# DDX39B – Uncharacterized protein in Cavia porcellus [H0UYB6]

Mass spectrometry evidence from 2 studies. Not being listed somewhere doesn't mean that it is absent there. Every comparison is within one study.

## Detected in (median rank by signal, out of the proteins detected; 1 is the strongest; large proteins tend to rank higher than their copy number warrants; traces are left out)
retina  no. 180 of 6600 (1 study)
sclera  no. 280 of 6100 (1 study)
choroid  no. 400 of 6700 (1 study)
cochlea  no. 540 of 1300 (1 study)